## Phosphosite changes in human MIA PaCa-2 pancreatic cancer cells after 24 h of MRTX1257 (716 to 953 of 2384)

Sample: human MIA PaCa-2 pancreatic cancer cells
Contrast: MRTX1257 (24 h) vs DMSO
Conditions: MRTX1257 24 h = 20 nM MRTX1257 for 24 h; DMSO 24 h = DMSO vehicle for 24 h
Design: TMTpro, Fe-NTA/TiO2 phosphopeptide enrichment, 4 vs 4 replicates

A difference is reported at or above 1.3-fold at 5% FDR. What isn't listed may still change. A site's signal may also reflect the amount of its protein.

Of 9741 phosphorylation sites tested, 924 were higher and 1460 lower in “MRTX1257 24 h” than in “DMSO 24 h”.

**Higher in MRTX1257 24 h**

| symbol | residue | accession | name | factor | consistent replicates |
| --- | --- | --- | --- | --- | --- |
| ATP2B4 | S328 | P23634 | Plasma membrane calcium-transporting ATPase 4 | 1.7x | 4/4 |
| ACIN1 | S243 | Q9UKV3 | Apoptotic chromatin condensation inducer in the nucleus | 1.7x | 4/4 |
| PRKAR2A | S80 | P13861 | cAMP-dependent protein kinase type II-alpha regulatory subunit | 1.7x | 4/4 |
| GPS1 | S474 | Q13098 | COP9 signalosome complex subunit 1 | 1.7x | 4/4 |
| TP53BP1 | T321 | Q12888 | TP53-binding protein 1 | 1.7x | 4/4 |
| TANC2 | S1530 | Q9HCD6 | Protein TANC2 | 1.7x | 4/4 |
| WBP4 | S277 | O75554 | WW domain-binding protein 4 | 1.7x | 4/4 |
| KAT7 | S56 | O95251 | Histone acetyltransferase KAT7 | 1.7x | 4/4 |
| ATF2 | S136 | P15336 | Cyclic AMP-dependent transcription factor ATF-2 | 1.7x | 4/4 |
| YLPM1 | S1119 | P49750 | YLP motif-containing protein 1 | 1.7x | 4/4 |
| PCYT1A | S323 | P49585 | Choline-phosphate cytidylyltransferase A | 1.7x | 4/4 |
| NOP58 | S502 | Q9Y2X3 | Nucleolar protein 58 | 1.7x | 4/4 |
| DCAF6 | S850 | Q58WW2 | DDB1- and CUL4-associated factor 6 | 1.7x | 4/4 |
| SRSF6 | S316 | Q13247 | Serine/arginine-rich splicing factor 6 | 1.7x | 4/4 |
| CHFR | S214 | Q96EP1 | E3 ubiquitin-protein ligase CHFR | 1.7x | 4/4 |
| BNIP3L | S120 | O60238 | BCL2/adenovirus E1B 19 kDa protein-interacting protein 3-like | 1.7x | 4/4 |
| MCM2 | S170 | P49736 | DNA replication licensing factor MCM2 | 1.7x | 4/4 |
| ARHGEF2 | S121 | Q92974 | Rho guanine nucleotide exchange factor 2 | 1.7x | 4/4 |
| CPSF1 | S674 | Q10570 | Cleavage and polyadenylation specificity factor subunit 1 | 1.7x | 4/4 |
| NUDCD3 | S146 | Q8IVD9 | NudC domain-containing protein 3 | 1.7x | 4/4 |
| SYTL2 | S316 | Q9HCH5 | Synaptotagmin-like protein 2 | 1.7x | 4/4 |
| HNRNPA2B1 | S324 | P22626 | Heterogeneous nuclear ribonucleoproteins A2/B1 | 1.7x | 4/4 |
| RPRD2 | S930 | Q5VT52 | Regulation of nuclear pre-mRNA domain-containing protein 2 | 1.7x | 4/4 |
| SRRM2 | S1674 | Q9UQ35 | Serine/arginine repetitive matrix protein 2 | 1.7x | 4/4 |
| ATXN2 | S478 | Q99700 | Ataxin-2 | 1.7x | 4/4 |
| PRCC | S157 | Q92733 | Proline-rich protein PRCC | 1.7x | 4/4 |
| ABI1 | S323 | Q8IZP0 | Abl interactor 1 | 1.7x | 4/4 |
| TRIM28 | S683 | Q13263 | Transcription intermediary factor 1-beta | 1.7x | 4/4 |
| LMNB1 | S158 | P20700 | Lamin-B1 | 1.7x | 4/4 |
| AKAP13 | S1876 | Q12802 | A-kinase anchor protein 13 | 1.7x | 4/4 |
| IWS1 | S438 | Q96ST2 | Protein IWS1 homolog | 1.7x | 4/4 |
| SRSF5 | S233 | Q13243 | Serine/arginine-rich splicing factor 5 | 1.7x | 4/4 |
| MPHOSPH10 | S167 | O00566 | U3 small nucleolar ribonucleoprotein protein MPP10 | 1.7x | 4/4 |
| SRRM2 | S1103 | Q9UQ35 | Serine/arginine repetitive matrix protein 2 | 1.7x | 4/4 |
| MYO18A | S728 | Q92614 | Unconventional myosin-XVIIIa | 1.7x | 4/4 |
| RBM12B | S377 | Q8IXT5 | RNA-binding protein 12B | 1.6x | 4/4 |
| SH3BP4 | S279 | Q9P0V3 | SH3 domain-binding protein 4 | 1.6x | 4/4 |
| BLTP3A | S921 | Q6BDS2 | Bridge-like lipid transfer protein family member 3A | 1.6x | 4/4 |
| PLEC | S1721 | Q15149 | Plectin | 1.6x | 4/4 |
| TP53BP1 | S784 | Q12888 | TP53-binding protein 1 | 1.6x | 4/4 |
| SRRM1 | S740 | Q8IYB3 | Serine/arginine repetitive matrix protein 1 | 1.6x | 4/4 |
| PRRC2B | S1185 | Q5JSZ5 | Protein PRRC2B | 1.6x | 4/4 |
| AHNAK2 | T498 | Q8IVF2 | Protein AHNAK2 | 1.6x | 4/4 |
| SNRPF | S2 | P62306 | Small nuclear ribonucleoprotein F | 1.6x | 4/4 |
| SRRM2 | S1072 | Q9UQ35 | Serine/arginine repetitive matrix protein 2 | 1.6x | 4/4 |
| UIMC1 | S101 | Q96RL1 | BRCA1-A complex subunit RAP80 | 1.6x | 4/4 |
| CEP43 | S156 | O95684 | Centrosomal protein 43 | 1.6x | 4/4 |
| PTPRA | S189 | P18433 | Receptor-type tyrosine-protein phosphatase alpha | 1.6x | 4/4 |
| SNX2 | S119 | O60749 | Sorting nexin-2 | 1.6x | 4/4 |
| ELF1 | S187 | P32519 | ETS-related transcription factor Elf-1 | 1.6x | 4/4 |
| TOR1AIP1 | S156 | Q5JTV8 | Torsin-1A-interacting protein 1 | 1.6x | 4/4 |
| AHNAK | S4425 | Q09666 | Neuroblast differentiation-associated protein AHNAK | 1.6x | 4/4 |
| RBM15 | S670 | Q96T37 | RNA-binding protein 15 | 1.6x | 4/4 |
| CGGBP1 | S164 | Q9UFW8 | CGG triplet repeat-binding protein 1 | 1.6x | 4/4 |
| KLC4 | S565 | Q9NSK0 | Kinesin light chain 4 | 1.6x | 4/4 |
| SGTA | T303 | O43765 | Small glutamine-rich tetratricopeptide repeat-containing protein alpha | 1.6x | 4/4 |
| TANC2 | S294 | Q9HCD6 | Protein TANC2 | 1.6x | 4/4 |
| HTATSF1 | S467 | O43719 | 17S U2 SnRNP complex component HTATSF1 | 1.6x | 4/4 |
| SERBP1 | S394 | Q8NC51 | SERPINE1 mRNA-binding protein 1 | 1.6x | 4/4 |
| TONSL | S865 | Q96HA7 | Tonsoku-like protein | 1.6x | 4/4 |
| HDAC1 | S421 | Q13547 | Histone deacetylase 1 | 1.6x | 4/4 |
| STOML2 | S345 | Q9UJZ1 | Stomatin-like protein 2, mitochondrial | 1.6x | 4/4 |
| KIF13A | S1287 | Q9H1H9 | Kinesin-like protein KIF13A | 1.6x | 4/4 |
| TPR | S2037 | P12270 | Nucleoprotein TPR | 1.6x | 4/4 |
| CDK12 | S312 | Q9NYV4 | Cyclin-dependent kinase 12 | 1.6x | 4/4 |
| PPIP5K1 | S1152 | Q6PFW1 | Inositol hexakisphosphate and diphosphoinositol-pentakisphosphate kinase 1 | 1.6x | 4/4 |
| SRRM2 | S820 | Q9UQ35 | Serine/arginine repetitive matrix protein 2 | 1.6x | 4/4 |
| DOCK7 | S439 | Q96N67 | Dedicator of cytokinesis protein 7 | 1.6x | 4/4 |
| WDR44 | S262 | Q5JSH3 | WD repeat-containing protein 44 | 1.6x | 4/4 |
| PTPN14 | S620 | Q15678 | Tyrosine-protein phosphatase non-receptor type 14 | 1.6x | 4/4 |
| LCA5 | S42 | Q86VQ0 | Lebercilin | 1.6x | 4/4 |
| EVPL | S904 | Q92817 | Envoplakin | 1.6x | 4/4 |
| VIPAS39 | S121 | Q9H9C1 | Spermatogenesis-defective protein 39 homolog | 1.6x | 4/4 |
| SLC15A4 | S298 | Q8N697 | Solute carrier family 15 member 4 | 1.6x | 4/4 |
| HTATSF1 | S387 | O43719 | 17S U2 SnRNP complex component HTATSF1 | 1.6x | 4/4 |
| SRRM2 | S2044 | Q9UQ35 | Serine/arginine repetitive matrix protein 2 | 1.6x | 4/4 |
| SRRM2 | S486 | Q9UQ35 | Serine/arginine repetitive matrix protein 2 | 1.6x | 4/4 |
| MAP4 | S928 | P27816 | Microtubule-associated protein 4 | 1.6x | 4/4 |
| RAD50 | S635 | Q92878 | DNA repair protein RAD50 | 1.6x | 4/4 |
| LYSMD2 | S5 | Q8IV50 | LysM and putative peptidoglycan-binding domain-containing protein 2 | 1.6x | 4/4 |
| WIZ | S1017 | O95785 | Protein Wiz | 1.6x | 4/4 |
| ZFYVE16 | S946 | Q7Z3T8 | Zinc finger FYVE domain-containing protein 16 | 1.6x | 4/4 |
| WAPL | S221 | Q7Z5K2 | Wings apart-like protein homolog | 1.6x | 4/4 |
| KIAA1671 | S508 | Q9BY89 | Uncharacterized protein KIAA1671 | 1.6x | 4/4 |
| PITPNM2 | S644 | Q9BZ72 | Membrane-associated phosphatidylinositol transfer protein 2 | 1.6x | 4/4 |
| HNRNPM | S397 | P52272 | Heterogeneous nuclear ribonucleoprotein M | 1.6x | 4/4 |
| ABI1 | S231 | Q8IZP0 | Abl interactor 1 | 1.6x | 4/4 |
| CDK12 | S644 | Q9NYV4 | Cyclin-dependent kinase 12 | 1.6x | 4/4 |
| RBL2 | S639 | Q08999 | Retinoblastoma-like protein 2 | 1.6x | 4/4 |
| RRP8 | S106 | O43159 | Ribosomal RNA-processing protein 8 | 1.6x | 4/4 |
| CARHSP1 | S30 | Q9Y2V2 | Calcium-regulated heat-stable protein 1 | 1.6x | 4/4 |
| CAVIN2 | S204 | O95810 | Caveolae-associated protein 2 | 1.6x | 4/4 |
| CBX5 | S97 | P45973 | Chromobox protein homolog 5 | 1.6x | 4/4 |
| TP63 | S630 | Q9H3D4 | Tumor protein 63 | 1.6x | 4/4 |
| PRKDC | S3205 | P78527 | DNA-dependent protein kinase catalytic subunit | 1.6x | 4/4 |
| CARMIL1 | S1150 | Q5VZK9 | F-actin-uncapping protein LRRC16A | 1.6x | 4/4 |
| CCDC92 | S211 | Q53HC0 | Coiled-coil domain-containing protein 92 | 1.6x | 4/4 |
| ZNF331 | T117 | Q9NQX6 | Zinc finger protein 331 | 1.6x | 4/4 |
| CDC42BPB | S481 | Q9Y5S2 | Serine/threonine-protein kinase MRCK beta | 1.6x | 4/4 |
| SPIN3 | S195 | Q5JUX0 | Spindlin-3 | 1.6x | 4/4 |
| TLE2 | S281 | Q04725 | Transducin-like enhancer protein 2 | 1.6x | 4/4 |
| SRRM2 | S1694 | Q9UQ35 | Serine/arginine repetitive matrix protein 2 | 1.6x | 4/4 |
| MKNK2 | S437 | Q9HBH9 | MAP kinase-interacting serine/threonine-protein kinase 2 | 1.6x | 4/4 |
| SRRM2 | S1368 | Q9UQ35 | Serine/arginine repetitive matrix protein 2 | 1.6x | 4/4 |
| IWS1 | S513 | Q96ST2 | Protein IWS1 homolog | 1.6x | 4/4 |
| GPSM1 | S492 | Q86YR5 | G-protein-signaling modulator 1 | 1.6x | 4/4 |
| KMT2A | S1858 | Q03164 | Histone-lysine N-methyltransferase 2A | 1.6x | 4/4 |
| NUCKS1 | S61 | Q9H1E3 | Nuclear ubiquitous casein and cyclin-dependent kinase substrate 1 | 1.6x | 4/4 |
| SRSF10 | S158 | O75494 | Serine/arginine-rich splicing factor 10 | 1.6x | 4/4 |
| RALGPS2 | T290 | Q86X27 | Ras-specific guanine nucleotide-releasing factor RalGPS2 | 1.6x | 4/4 |
| ARPP19 | S10 | P56211 | cAMP-regulated phosphoprotein 19 | 1.6x | 4/4 |
| LARP1 | S631 | Q6PKG0 | La-related protein 1 | 1.6x | 4/4 |
| PRP4K | S239 | Q13523 | Serine/threonine-protein kinase PRP4 homolog | 1.6x | 4/4 |
| COBLL1 | S998 | Q53SF7 | Cordon-bleu protein-like 1 | 1.6x | 4/4 |
| TRIP10 | S482 | Q15642 | Cdc42-interacting protein 4 | 1.6x | 4/4 |
| ASAP1 | S910 | Q9ULH1 | Arf-GAP with SH3 domain, ANK repeat and PH domain-containing protein 1 | 1.6x | 4/4 |
| HSPB1 | S86 | P04792 | Heat shock protein beta-1 | 1.6x | 4/4 |
| SRSF11 | Y432 | Q05519 | Serine/arginine-rich splicing factor 11 | 1.6x | 4/4 |
| TP53BP1 | S525 | Q12888 | TP53-binding protein 1 | 1.5x | 4/4 |

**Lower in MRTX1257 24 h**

| gene name | site | accession | protein name | factor | consistent replicates |
| --- | --- | --- | --- | --- | --- |
| PHF3 | S125 | Q92576 | PHD finger protein 3 | 2x | 4/4 |
| KNL1 | S1076 | Q8NG31 | Outer kinetochore KNL1 complex subunit KNL1 | 2x | 4/4 |
| ZNF106 | S761 | Q9H2Y7 | Zinc finger protein 106 | 2x | 4/4 |
| RPS6KB2 | S423 | Q9UBS0 | Ribosomal protein S6 kinase beta-2 | 2x | 4/4 |
| BCOR | S1410 | Q6W2J9 | BCL-6 corepressor | 2x | 4/4 |
| KPNA2 | T25 | P52292 | Importin subunit alpha-1 | 1.9x | 4/4 |
| TPX2 | T369 | Q9ULW0 | Targeting protein for Xklp2 | 1.9x | 4/4 |
| TPX2 | S486 | Q9ULW0 | Targeting protein for Xklp2 | 1.9x | 4/4 |
| RBM3 | Y146 | P98179 | RNA-binding protein 3 | 1.9x | 4/4 |
| CTDSPL2 | S28 | Q05D32 | CTD small phosphatase-like protein 2 | 1.9x | 4/4 |
| BUB1B | S1043 | O60566 | Mitotic checkpoint serine/threonine-protein kinase BUB1 beta | 1.9x | 4/4 |
| CENPF | S3023 | P49454 | Centromere protein F | 1.9x | 4/4 |
| MCPH1 | S333 | Q8NEM0 | Microcephalin | 1.9x | 4/4 |
| ASPM | S14 | Q8IZT6 | Abnormal spindle-like microcephaly-associated protein | 1.9x | 4/4 |
| TACC3 | S434 | Q9Y6A5 | Transforming acidic coiled-coil-containing protein 3 | 1.9x | 4/4 |
| GLYR1 | S148 | Q49A26 | Cytokine-like nuclear factor N-PAC | 1.9x | 4/4 |
| TEX10 | T29 | Q9NXF1 | Testis-expressed protein 10 | 1.9x | 4/4 |
| SERBP1 | S234 | Q8NC51 | SERPINE1 mRNA-binding protein 1 | 1.9x | 4/4 |
| ZNF574 | T152 | Q6ZN55 | Zinc finger protein 574 | 1.9x | 4/4 |
| NIPBL | T599 | Q6KC79 | Nipped-B-like protein | 1.9x | 4/4 |
| NUP153 | T699 | P49790 | Nuclear pore complex protein Nup153 | 1.9x | 4/4 |
| CLSPN | S846 | Q9HAW4 | Claspin | 1.9x | 4/4 |
| KIF4A | T1181 | O95239 | Chromosome-associated kinesin KIF4A | 1.9x | 4/4 |
| MAP2K2 | S295 | P36507 | Dual specificity mitogen-activated protein kinase kinase 2 | 1.9x | 4/4 |
| STK17A | S9 | Q9UEE5 | Serine/threonine-protein kinase 17A | 1.9x | 4/4 |
| AHCTF1 | S2120 | Q8WYP5 | Protein ELYS | 1.9x | 4/4 |
| STMN1 | S25 | P16949 | Stathmin | 1.9x | 4/4 |
| CLCC1 | S532 | Q96S66 | Chloride channel CLIC-like protein 1 | 1.9x | 4/4 |
| ZEB1 | S679 | P37275 | Zinc finger E-box-binding homeobox 1 | 1.9x | 4/4 |
| TCOF1 | S582 | Q13428 | Treacle protein | 1.9x | 4/4 |
| MIDEAS | S996 | Q6PJG2 | Mitotic deacetylase-associated SANT domain protein | 1.9x | 4/4 |
| MKI67 | T1355 | P46013 | Proliferation marker protein Ki-67 | 1.9x | 4/4 |
| INTS3 | S995 | Q68E01 | Integrator complex subunit 3 | 1.9x | 4/4 |
| MRTFB | S66 | Q9ULH7 | Myocardin-related transcription factor B | 1.9x | 4/4 |
| STAU2 | S440 | Q9NUL3 | Double-stranded RNA-binding protein Staufen homolog 2 | 1.9x | 4/4 |
| DDX3X | S594 | O00571 | ATP-dependent RNA helicase DDX3X | 1.9x | 4/4 |
| TSC22D4 | S190 | Q9Y3Q8 | TSC22 domain family protein 4 | 1.9x | 4/4 |
| DDX46 | S928 | Q7L014 | Probable ATP-dependent RNA helicase DDX46 | 1.9x | 4/4 |
| ESF1 | S198 | Q9H501 | ESF1 homolog | 1.9x | 4/4 |
| BUB1 | T461 | O43683 | Mitotic checkpoint serine/threonine-protein kinase BUB1 | 1.9x | 4/4 |
| EML4 | S138 | Q9HC35 | Echinoderm microtubule-associated protein-like 4 | 1.9x | 4/4 |
| HJURP | S642 | Q8NCD3 | Holliday junction recognition protein | 1.9x | 4/4 |
| UHRF1 | S639 | Q96T88 | E3 ubiquitin-protein ligase UHRF1 | 1.9x | 4/4 |
| ERCC6 | S158 | Q03468 | DNA excision repair protein ERCC-6 | 1.9x | 4/4 |
| DDX20 | S714 | Q9UHI6 | Probable ATP-dependent RNA helicase DDX20 | 1.9x | 4/4 |
| ANKLE2 | S512 | Q86XL3 | Ankyrin repeat and LEM domain-containing protein 2 | 1.9x | 4/4 |
| ANLN | T364 | Q9NQW6 | Anillin | 1.9x | 4/4 |
| ZCCHC7 | S482 | Q8N3Z6 | Zinc finger CCHC domain-containing protein 7 | 1.9x | 4/4 |
| CCDC117 | S53 | Q8IWD4 | Coiled-coil domain-containing protein 117 | 1.9x | 4/4 |
| CUL4B | T48 | Q13620 | Cullin-4B | 1.9x | 4/4 |
| WWTR1 | S62 | Q9GZV5 | WW domain-containing transcription regulator protein 1 | 1.9x | 4/4 |
| PDLIM1 | S90 | O00151 | PDZ and LIM domain protein 1 | 1.9x | 4/4 |
| PDLIM5 | S137 | Q96HC4 | PDZ and LIM domain protein 5 | 1.9x | 4/4 |
| ANKRD17 | S1709 | O75179 | Ankyrin repeat domain-containing protein 17 | 1.9x | 4/4 |
| NPM1 | S254 | P06748 | Nucleophosmin | 1.9x | 4/4 |
| RACGAP1 | T342 | Q9H0H5 | Rac GTPase-activating protein 1 | 1.9x | 4/4 |
| CCNE2 | S21 | O96020 | G1/S-specific cyclin-E2 | 1.9x | 4/4 |
| LMNA | S414 | P02545 | Prelamin-A/C | 1.9x | 4/4 |
| CENPC | S176 | Q03188 | Centromere protein C | 1.9x | 4/4 |
| RIF1 | S1454 | Q5UIP0 | Telomere-associated protein RIF1 | 1.9x | 4/4 |
| RTN3 | S229 | O95197 | Reticulon-3 | 1.9x | 4/4 |
| ATXN1L | S615 | P0C7T5 | Ataxin-1-like | 1.9x | 4/4 |
| NASP | S726 | P49321 | Nuclear autoantigenic sperm protein | 1.9x | 4/4 |
| PKMYT1 | T455 | Q99640 | Membrane-associated tyrosine- and threonine-specific cdc2-inhibitory kinase | 1.9x | 4/4 |
| NCL | T84 | P19338 | Nucleolin | 1.9x | 4/4 |
| SMPD4 | S792 | Q9NXE4 | Sphingomyelin phosphodiesterase 4 | 1.9x | 4/4 |
| HMGA1 | S36 | P17096 | High mobility group protein HMG-I/HMG-Y | 1.9x | 4/4 |
| SSR1 | S281 | P43307 | Translocon-associated protein subunit alpha | 1.9x | 4/4 |
| NCAPH | S432 | Q15003 | Condensin complex subunit 2 | 1.9x | 4/4 |
| MKI67 | T2268 | P46013 | Proliferation marker protein Ki-67 | 1.9x | 4/4 |
| CEP170 | S971 | Q5SW79 | Centrosomal protein of 170 kDa | 1.9x | 4/4 |
| TANC2 | S22 | Q9HCD6 | Protein TANC2 | 1.9x | 4/4 |
| AUP1 | T367 | Q9Y679 | Lipid droplet-regulating VLDL assembly factor AUP1 | 1.9x | 4/4 |
| ASPM | S392 | Q8IZT6 | Abnormal spindle-like microcephaly-associated protein | 1.9x | 4/4 |
| MAPK1IP1L | S15 | Q8NDC0 | MAPK-interacting and spindle-stabilizing protein-like | 1.9x | 4/4 |
| POLA1 | T219 | P09884 | DNA polymerase alpha catalytic subunit | 1.9x | 4/4 |
| CUL4B | T49 | Q13620 | Cullin-4B | 1.9x | 4/4 |
| WEE1 | S150 | P30291 | Wee1-like protein kinase | 1.9x | 4/4 |
| FOXK2 | S170 | Q01167 | Forkhead box protein K2 | 1.9x | 4/4 |
| NSD2 | S437 | O96028 | Histone-lysine N-methyltransferase NSD2 | 1.9x | 4/4 |
| MARCKSL1 | S22 | P49006 | MARCKS-related protein | 1.9x | 4/4 |
| BCAS3 | S570 | Q9H6U6 | BCAS3 microtubule associated cell migration factor | 1.9x | 4/4 |
| TCOF1 | T1270 | Q13428 | Treacle protein | 1.9x | 4/4 |
| MKI67 | T2325 | P46013 | Proliferation marker protein Ki-67 | 1.9x | 4/4 |
| CDCA2 | S470 | Q69YH5 | Cell division cycle-associated protein 2 | 1.9x | 4/4 |
| MGA | S1208 | Q8IWI9 | MAX gene-associated protein | 1.9x | 4/4 |
| MICAL3 | S685 | Q7RTP6 | [F-actin]-monooxygenase MICAL3 | 1.9x | 4/4 |
| AP3D1 | S829 | O14617 | AP-3 complex subunit delta-1 | 1.9x | 4/4 |
| NOPCHAP1 | S178 | Q8N5I9 | NOP protein chaperone 1 | 1.9x | 4/4 |
| SHPRH | S530 | Q149N8 | E3 ubiquitin-protein ligase SHPRH | 1.9x | 4/4 |
| NHERF2 | S303 | Q15599 | Na(+)/H(+) exchange regulatory cofactor NHE-RF2 | 1.9x | 4/4 |
| GTF2I | T558 | P78347 | General transcription factor II-I | 1.9x | 4/4 |
| PPP4R3B | S840 | Q5MIZ7 | Serine/threonine-protein phosphatase 4 regulatory subunit 3B | 1.9x | 4/4 |
| VIM | S56 | P08670 | Vimentin | 1.9x | 4/4 |
| PCM1 | S110 | Q15154 | Pericentriolar material 1 protein | 1.9x | 4/4 |
| FIP1L1 | S259 | Q6UN15 | Pre-mRNA 3'-end-processing factor FIP1 | 1.9x | 4/4 |
| WNK2 | S560 | Q9Y3S1 | Serine/threonine-protein kinase WNK2 | 1.8x | 4/4 |
| TOP2A | S1393 | P11388 | DNA topoisomerase 2-alpha | 1.8x | 4/4 |
| USP1 | S475 | O94782 | Ubiquitin carboxyl-terminal hydrolase 1 | 1.8x | 4/4 |
| NCL | T106 | P19338 | Nucleolin | 1.8x | 4/4 |
| TASOR2 | S1541 | Q5VWN6 | Protein TASOR 2 | 1.8x | 4/4 |
| NIPBL | T724 | Q6KC79 | Nipped-B-like protein | 1.8x | 4/4 |
| IVNS1ABP | S277 | Q9Y6Y0 | Influenza virus NS1A-binding protein | 1.8x | 4/4 |
| CCDC137 | S19 | Q6PK04 | Coiled-coil domain-containing protein 137 | 1.8x | 4/4 |
| NIFK | T279 | Q9BYG3 | MKI67 FHA domain-interacting nucleolar phosphoprotein | 1.8x | 4/4 |
| NHSL1 | S1191 | Q5SYE7 | NHS-like protein 1 | 1.8x | 4/4 |
| NCAPH | T49 | Q15003 | Condensin complex subunit 2 | 1.8x | 4/4 |
| PAICS | S27 | P22234 | Bifunctional phosphoribosylaminoimidazole carboxylase/phosphoribosylaminoimidazole succinocarboxamide synthetase | 1.8x | 4/4 |
| LIG1 | T233 | P18858 | DNA ligase 1 | 1.8x | 4/4 |
| RANBP2 | T1144 | P49792 | E3 SUMO-protein ligase RanBP2 | 1.8x | 4/4 |
| TRIO | S2417 | O75962 | Triple functional domain protein | 1.8x | 4/4 |
| BCORL1 | S1476 | Q5H9F3 | BCL-6 corepressor-like protein 1 | 1.8x | 4/4 |
| AHCTF1 | S1541 | Q8WYP5 | Protein ELYS | 1.8x | 4/4 |
| NUP98 | T670 | P52948 | Nuclear pore complex protein Nup98-Nup96 | 1.8x | 4/4 |
| TP53 | S315 | P04637 | Cellular tumor antigen p53 | 1.8x | 4/4 |
| MAGED2 | S247 | Q9UNF1 | Melanoma-associated antigen D2 | 1.8x | 4/4 |
| TNIK | S541 | Q9UKE5 | TRAF2 and NCK-interacting protein kinase | 1.8x | 4/4 |
| EYA3 | T269 | Q99504 | Protein phosphatase EYA3 | 1.8x | 4/4 |
| TLN1 | S425 | Q9Y490 | Talin-1 | 1.8x | 4/4 |